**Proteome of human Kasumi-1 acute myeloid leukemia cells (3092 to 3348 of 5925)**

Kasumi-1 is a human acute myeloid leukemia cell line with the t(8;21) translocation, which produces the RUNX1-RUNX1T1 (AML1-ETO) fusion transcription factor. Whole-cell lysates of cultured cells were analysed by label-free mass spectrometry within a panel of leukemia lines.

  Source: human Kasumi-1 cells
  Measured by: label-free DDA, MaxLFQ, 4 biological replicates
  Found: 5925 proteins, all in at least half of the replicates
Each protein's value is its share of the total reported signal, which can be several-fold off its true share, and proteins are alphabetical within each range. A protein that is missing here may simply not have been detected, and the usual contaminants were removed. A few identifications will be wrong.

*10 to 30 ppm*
Gene name	Protein id	Protein
AAMDC	Q9H7C9	Mth938 domain-containing protein
ABR	Q12979	Active breakpoint cluster region-related protein
ACBD6	Q9BR61	Acyl-CoA-binding domain-containing protein 6
ACSL5	Q9ULC5	Long-chain-fatty-acid--CoA ligase 5
ACTR10	Q9NZ32	Actin-related protein 10
AGAP2	Q99490	Arf-GAP with GTPase, ANK repeat and PH domain-containing protein 2
AGTRAP	Q6RW13	Type-1 angiotensin II receptor-associated protein
AKT1	P31749	RAC-alpha serine/threonine-protein kinase
ALDH1L2	Q3SY69	Mitochondrial 10-formyltetrahydrofolate dehydrogenase
ANAPC5	Q9UJX4	Anaphase-promoting complex subunit 5
ANKRD17	O75179	Ankyrin repeat domain-containing protein 17
ARF6	P62330	ADP-ribosylation factor 6
ARFGEF2	Q9Y6D5	Brefeldin A-inhibited guanine nucleotide-exchange protein 2
ARL1	P40616	ADP-ribosylation factor-like protein 1
ARL6IP4	Q66PJ3	ADP-ribosylation factor-like protein 6-interacting protein 4
ARMC10	Q8N2F6	Armadillo repeat-containing protein 10
ARPP19	P56211	cAMP-regulated phosphoprotein 19
ARRDC1	Q8N5I2	Arrestin domain-containing protein 1
ATG7	O95352	Ubiquitin-like modifier-activating enzyme ATG7
ATP6AP2	O75787	Renin receptor
ATP6V1F	Q16864	V-type proton ATPase subunit F
ATRIP	Q8WXE1	ATR-interacting protein
BCAP29	Q9UHQ4	B-cell receptor-associated protein 29
BLM	P54132	RecQ-like DNA helicase BLM
BRD8	Q9H0E9	Bromodomain-containing protein 8
BST1	Q10588	ADP-ribosyl cyclase/cyclic ADP-ribose hydrolase 2
BUD23	O43709	18S rRNA (guanine-N(7))-methyltransferase
C1orf50	Q9BV19	Uncharacterized protein C1orf50
C8orf82	Q6P1X6	UPF0598 protein C8orf82
CACNA2D1	P54289	Voltage-dependent calcium channel subunit alpha-2/delta-1
CAMK2D	Q13557	Calcium/calmodulin-dependent protein kinase type II subunit delta
CASP4	P49662	Caspase-4
CASP8	Q14790	Caspase-8
CBL	P22681	E3 ubiquitin-protein ligase CBL
CCDC137	Q6PK04	Coiled-coil domain-containing protein 137
CCDC25	Q86WR0	Coiled-coil domain-containing protein 25
CCDC43	Q96MW1	Coiled-coil domain-containing protein 43
CCDC51	Q96ER9	Mitochondrial potassium channel
CCDC88A	Q3V6T2	Girdin
CCNK	O75909	Cyclin-K
CCNY	Q8ND76	Cyclin-Y
CD33	P20138	Myeloid cell surface antigen CD33
CDC16	Q13042	Cell division cycle protein 16 homolog
CDK13	Q14004	Cyclin-dependent kinase 13
CDK9	P50750	Cyclin-dependent kinase 9
CENPC	Q03188	Centromere protein C
CENPV	Q7Z7K6	Centromere protein V
CFDP1	Q9UEE9	Craniofacial development protein 1
CGREF1	Q99674	Cell growth regulator with EF hand domain protein 1
CHCHD6	Q9BRQ6	MICOS complex subunit MIC25
CHEK2	O96017	Serine/threonine-protein kinase Chk2
CHMP7	Q8WUX9	Charged multivesicular body protein 7
CHP1	Q99653	Calcineurin B homologous protein 1
CLTCL1	P53675	Clathrin heavy chain 2
CNOT11	Q9UKZ1	CCR4-NOT transcription complex subunit 11
COA3	Q9Y2R0	Cytochrome c oxidase assembly factor 3 homolog, mitochondrial
COMMD4	Q9H0A8	COMM domain-containing protein 4
COMMD8	Q9NX08	COMM domain-containing protein 8
CRAT	P43155	Carnitine O-acetyltransferase
CRELD2	Q6UXH1	Protein disulfide isomerase CRELD2
CSNK1D	P48730	Casein kinase I isoform delta
CTPS2	Q9NRF8	CTP synthase 2
CTSS	P25774	Cathepsin S
CYB5R1	Q9UHQ9	NADH-cytochrome b5 reductase 1
CYBA	P13498	Cytochrome b-245 light chain
DCP1A	Q9NPI6	mRNA-decapping enzyme 1A
DCTN4	Q9UJW0	Dynactin subunit 4
DCUN1D5	Q9BTE7	DCN1-like protein 5
DDX49	Q9Y6V7	Probable ATP-dependent RNA helicase DDX49
DENND10/DENND10P1	Q8TCE6	DENN domain-containing protein 10
DNAJB12	Q9NXW2	DnaJ homolog subfamily B member 12
DNASE2	O00115	Deoxyribonuclease-2-alpha
DPAGT1	Q9H3H5	UDP-N-acetylglucosamine--dolichyl-phosphate N-acetylglucosaminephosphotransferase
DYNC1LI2	O43237	Cytoplasmic dynein 1 light intermediate chain 2
DYRK1A	Q13627	Dual specificity tyrosine-phosphorylation-regulated kinase 1A
ECM1	Q16610	Extracellular matrix protein 1
EED	O75530	Polycomb protein EED
EMSY	Q7Z589	BRCA2-interacting transcriptional repressor EMSY
ENG	P17813	Endoglin
ERCC6L	Q2NKX8	DNA excision repair protein ERCC-6-like
ERMP1	Q7Z2K6	Endoplasmic reticulum metallopeptidase 1
EXOC6	Q8TAG9	Exocyst complex component 6
EXOSC1	Q9Y3B2	Exosome complex component CSL4
FAM91A1	Q658Y4	Protein FAM91A1
FBXW9	Q5XUX1	F-box/WD repeat-containing protein 9
FCHSD2	O94868	F-BAR and double SH3 domains protein 2
FIS1	Q9Y3D6	Mitochondrial fission 1 protein
FOXRED1	Q96CU9	FAD-dependent oxidoreductase domain-containing protein 1
FTH1	P02794	Ferritin heavy chain
GABARAPL2	P60520	Gamma-aminobutyric acid receptor-associated protein-like 2
GALK2	Q01415	N-acetylgalactosamine kinase
GCLM	P48507	Glutamate--cysteine ligase regulatory subunit
GFM2	Q969S9	Ribosome-releasing factor 2, mitochondrial
GMPPA	Q96IJ6	Mannose-1-phosphate guanylyltransferase regulatory subunit alpha
GNG7	O60262	Guanine nucleotide-binding protein G(I)/G(S)/G(O) subunit gamma-7
GOLGA8R	I6L899	Golgin subfamily A member 8R
GPAA1	O43292	GPI-anchor transamidase component GPAA1
GTF2E2	P29084	Transcription initiation factor IIE subunit beta
GUK1	Q16774	Guanylate kinase
HABP2	Q14520	Factor VII-activating protease
HAGH	Q16775	Hydroxyacylglutathione hydrolase, mitochondrial
HEATR5B	Q9P2D3	HEAT repeat-containing protein 5B
HMGN4	O00479	High mobility group nucleosome-binding domain-containing protein 4
HSBP1	O75506	Heat shock factor-binding protein 1
INTS14	Q96SY0	Integrator complex subunit 14
INTS9	Q9NV88	Integrator complex subunit 9
IRF3	Q14653	Interferon regulatory factor 3
IRGQ	Q8WZA9	Immunity-related GTPase family Q protein
ITSN2	Q9NZM3	Intersectin-2
KGD4	P82909	Alpha-ketoglutarate dehydrogenase component 4
KHDRBS3	O75525	KH domain-containing, RNA-binding, signal transduction-associated protein 3
KIAA1143	Q96AT1	Uncharacterized protein KIAA1143
KIF21A	Q7Z4S6	Kinesin-like protein KIF21A
KIF22	Q14807	Kinesin-like protein KIF22
KNTC1	P50748	Kinetochore-associated protein 1
LANCL2	Q9NS86	LanC-like protein 2
LPCAT3	Q6P1A2	Lysophospholipid acyltransferase 5
LSM1	O15116	U6 snRNA-associated Sm-like protein LSm1
LUC7L	Q9NQ29	Putative RNA-binding protein Luc7-like 1
LZIC	Q8WZA0	Protein LZIC
MAN2A1	Q16706	Alpha-mannosidase 2
MANBA	O00462	Beta-mannosidase
MAP2K3	P46734	Dual specificity mitogen-activated protein kinase kinase 3
MAP3K7	O43318	Mitogen-activated protein kinase kinase kinase 7
MECP2	P51608	Methyl-CpG-binding protein 2
MED23	Q9ULK4	Mediator of RNA polymerase II transcription subunit 23
MMUT	P22033	Methylmalonyl-CoA mutase, mitochondrial
MORF4L2	Q15014	Mortality factor 4-like protein 2
MROH1	Q8NDA8	Maestro heat-like repeat-containing protein family member 1
MRPL11	Q9Y3B7	Large ribosomal subunit protein uL11m
MRPL15	Q9P015	Large ribosomal subunit protein uL15m
MRPL19	P49406	Large ribosomal subunit protein bL19m
MRPL3	P09001	Large ribosomal subunit protein uL3m
MRPL4	Q9BYD3	Large ribosomal subunit protein uL4m
MRPL43	Q8N983	Large ribosomal subunit protein mL43
MRPL44	Q9H9J2	Large ribosomal subunit protein mL44
MRPL49	Q13405	Large ribosomal subunit protein mL49
MRPS15	P82914	Small ribosomal subunit protein uS15m
MRPS17	Q9Y2R5	Small ribosomal subunit protein uS17m
MRPS18A	Q9NVS2	Large ribosomal subunit protein mL66
MSH3	P20585	DNA mismatch repair protein Msh3
MTCL2	O94964	Microtubule cross-linking factor 2
MTF2	Q9Y483	Metal-response element-binding transcription factor 2
MVD	P53602	Diphosphomevalonate decarboxylase
NCBP3	Q53F19	Nuclear cap-binding protein subunit 3
NCF4	Q15080	Neutrophil cytosol factor 4
NDC1	Q9BTX1	Nucleoporin NDC1
NDUFA2	O43678	NADH dehydrogenase [ubiquinone] 1 alpha subcomplex subunit 2
NDUFB6	O95139	NADH dehydrogenase [ubiquinone] 1 beta subcomplex subunit 6
NDUFS4	O43181	NADH dehydrogenase [ubiquinone] iron-sulfur protein 4, mitochondrial
NDUFS5	O43920	NADH dehydrogenase [ubiquinone] iron-sulfur protein 5
NECAP2	Q9NVZ3	Adaptin ear-binding coat-associated protein 2
NEK7	Q8TDX7	Serine/threonine-protein kinase Nek7
NFKB2	Q00653	Nuclear factor NF-kappa-B p100 subunit
NIF3L1	Q9GZT8	NIF3-like protein 1
NPTN	Q9Y639	Neuroplastin
NRBF2	Q96F24	Nuclear receptor-binding factor 2
NUDT8	Q8WV74	Mitochondrial coenzyme A diphosphatase NUDT8
NUDT9	Q9BW91	ADP-ribose pyrophosphatase, mitochondrial
NUMB	P49757	Protein numb homolog
OGA	O60502	Protein O-GlcNAcase
OTUD4	Q01804	OTU domain-containing protein 4
PAK1	Q13153	Serine/threonine-protein kinase PAK 1
PAPSS2	O95340	Bifunctional 3'-phosphoadenosine 5'-phosphosulfate synthase 2
PDCD2L	Q9BRP1	Programmed cell death protein 2-like
PEF1	Q9UBV8	Peflin
PEX11B	O96011	Peroxisomal membrane protein 11B
PHAX	Q9H814	Phosphorylated adapter RNA export protein
PIH1D1	Q9NWS0	PIH1 domain-containing protein 1
PLD4	Q96BZ4	5'-3' exonuclease PLD4
PNKP	Q96T60	Bifunctional polynucleotide phosphatase/kinase
POGLUT3	Q7Z4H8	Protein O-glucosyltransferase 3
POLB	P06746	DNA polymerase beta
POLG2	Q9UHN1	DNA polymerase subunit gamma-2
POLR1D	Q9Y2S0	DNA-directed RNA polymerases I and III subunit RPAC2
POLR2I	P36954	DNA-directed RNA polymerase II subunit RPB9
PPCS	Q9HAB8	Phosphopantothenate--cysteine ligase
PPIL2	Q13356	RING-type E3 ubiquitin-protein ligase PPIL2
PPP6R2	O75170	Serine/threonine-protein phosphatase 6 regulatory subunit 2
PRCC	Q92733	Proline-rich protein PRCC
PRKACA	P17612	cAMP-dependent protein kinase catalytic subunit alpha
PRPF39	Q86UA1	Pre-mRNA-processing factor 39
PSMB10	P40306	Proteasome subunit beta type-10
PYCR3	Q53H96	Pyrroline-5-carboxylate reductase 3
QPCTL	Q9NXS2	Glutaminyl-peptide cyclotransferase-like protein
QTRT1	Q9BXR0	Queuine tRNA-ribosyltransferase catalytic subunit 1
RAB6B	Q9NRW1	Ras-related protein Rab-6B
RALBP1	Q15311	RalA-binding protein 1
RANBP9	Q96S59	Ran-binding protein 9
RASGRP2	Q7LDG7	RAS guanyl-releasing protein 2
RBBP5	Q15291	Retinoblastoma-binding protein 5
RBCK1	Q9BYM8	RanBP-type and C3HC4-type zinc finger-containing protein 1
RCC1L	Q96I51	RCC1-like G exchanging factor-like protein
RILPL2	Q969X0	RILP-like protein 2
RP2	O75695	Protein XRP2
RPE	Q96AT9	Ribulose-phosphate 3-epimerase
RSBN1L	Q6PCB5	Lysine-specific demethylase RSBN1L
SCAF1	Q9H7N4	Splicing factor, arginine/serine-rich 19
SCFD2	Q8WU76	Sec1 family domain-containing protein 2
SCML2	Q9UQR0	Sex comb on midleg-like protein 2
SEC24A	O95486	Protein transport protein Sec24A
SELENOF	O60613	Selenoprotein F
SENP5	Q96HI0	Sentrin-specific protease 5
SERPINB9	P50453	Serpin B9
SFXN3	Q9BWM7	Sideroflexin-3
SLC27A4	Q6P1M0	Long-chain fatty acid transport protein 4
SLC2A1	P11166	Solute carrier family 2, facilitated glucose transporter member 1
SLU7	O95391	Pre-mRNA-splicing factor SLU7
SMAP2	Q8WU79	Stromal membrane-associated protein 2
SNAP29	O95721	Synaptosomal-associated protein 29
SNAPIN	O95295	SNARE-associated protein Snapin
SNTB1	Q13884	Beta-1-syntrophin
SP1	P08047	Transcription factor Sp1
SPAG7	O75391	Sperm-associated antigen 7
SPIN1	Q9Y657	Spindlin-1
SQLE	Q14534	Squalene monooxygenase
SRP19	P09132	Signal recognition particle 19 kDa protein
STAU2	Q9NUL3	Double-stranded RNA-binding protein Staufen homolog 2
SUGP1	Q8IWZ8	SURP and G-patch domain-containing protein 1
SYAP1	Q96A49	Synapse-associated protein 1
TAB1	Q15750	TGF-beta-activated kinase 1 and MAP3K7-binding protein 1
TBC1D23	Q9NUY8	TBC1 domain family member 23
TBC1D9B	Q66K14	TBC1 domain family member 9B
TDP1	Q9NUW8	Tyrosyl-DNA phosphodiesterase 1
TDP2	O95551	Tyrosyl-DNA phosphodiesterase 2
TEX2	Q8IWB9	Testis-expressed protein 2
TEX264	Q9Y6I9	Testis-expressed protein 264
TIMELESS	Q9UNS1	Protein timeless homolog
TIMM23/TIMM23B	O14925	Mitochondrial import inner membrane translocase subunit Tim23
TMEM14C	Q9P0S9	Transmembrane protein 14C
TMEM41B	Q5BJD5	Transmembrane protein 41B
TOE1	Q96GM8	Target of EGR1 protein 1
TOLLIP	Q9H0E2	Toll-interacting protein
TPMT	P51580	Thiopurine S-methyltransferase
TRAFD1	O14545	TRAF-type zinc finger domain-containing protein 1
TRIP12	Q14669	E3 ubiquitin-protein ligase TRIP12
TRMT61A	Q96FX7	tRNA (adenine(58)-N(1))-methyltransferase catalytic subunit TRMT61A
UBE2G1	P62253	Ubiquitin-conjugating enzyme E2 G1
UBE2G2	P60604	Ubiquitin-conjugating enzyme E2 G2
UBE3A	Q05086	Ubiquitin-protein ligase E3A
UBE4B	O95155	Ubiquitin conjugation factor E4 B
UBL4A	P11441	Ubiquitin-like protein 4A
UFM1	P61960	Ubiquitin-fold modifier 1
UNG	P13051	Uracil-DNA glycosylase
URI1	O94763	Unconventional prefoldin RPB5 interactor 1
USP8	P40818	Ubiquitin carboxyl-terminal hydrolase 8
UTP11	Q9Y3A2	Probable U3 small nucleolar RNA-associated protein 11
UTP23	Q9BRU9	rRNA-processing protein UTP23 homolog
VWA8	A3KMH1	von Willebrand factor A domain-containing protein 8
WDR44	Q5JSH3	WD repeat-containing protein 44
XPC	Q01831	DNA repair protein complementing XP-C cells
XPO4	Q9C0E2	Exportin-4
ZFAND1	Q8TCF1	AN1-type zinc finger protein 1
ZNF146	Q15072	Zinc finger protein OZF
ZNF280C	Q8ND82	Zinc finger protein 280C
ZNF787	Q6DD87	Zinc finger protein 787
ZNG1B	Q8IUF1	Zinc-regulated GTPase metalloprotein activator 1B